## PS P-36:2

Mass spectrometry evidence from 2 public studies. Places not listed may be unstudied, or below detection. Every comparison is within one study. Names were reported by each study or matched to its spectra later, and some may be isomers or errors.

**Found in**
- blood plasma (Homo sapiens): 1 study
- blood plasma (Rattus norvegicus): 1 study
- cortex (Rattus norvegicus): 1 study
- gastrocnemius muscle (Rattus norvegicus): 1 study
- skeletal muscle (vastus lateralis) (Rattus norvegicus): 1 study
- heart (Rattus norvegicus): 1 study
- kidney (Rattus norvegicus): 1 study
- colon (Rattus norvegicus): 1 study
- lung (Rattus norvegicus): 1 study
- small intestine (Rattus norvegicus): 1 study
- liver (Rattus norvegicus): 1 study
- brown adipose tissue (Rattus norvegicus): 1 study
- white adipose tissue (Rattus norvegicus): 1 study